Title: mdt-17 – Mediator of RNA polymerase II transcription subunit 17, Caenorhabditis elegans [Q9NAL4]

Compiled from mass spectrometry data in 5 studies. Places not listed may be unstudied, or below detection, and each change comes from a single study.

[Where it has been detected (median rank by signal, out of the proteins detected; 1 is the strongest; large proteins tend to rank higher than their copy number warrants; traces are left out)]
whole animal	no. 3000 of 5200 (2 studies, 2700 to 3300)
whole body	no. 3400 of 5300 (2 studies, 3200 to 3600)
young adult	no. 3500 of 5400 (1 study)
L4 larva	no. 4100 of 6000 (1 study)